**Drosophila melanogaster Glutathione S transferase E12, isoform A (CG16936)**

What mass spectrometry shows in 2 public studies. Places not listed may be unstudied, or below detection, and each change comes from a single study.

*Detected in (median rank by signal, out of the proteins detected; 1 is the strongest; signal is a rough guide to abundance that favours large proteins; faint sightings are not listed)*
* whole body  rank 480 of 3100 (1 study)
* female reproductive tract  rank 480 of 1700 (1 study)
* male accessory gland  rank 730 of 1500 (1 study)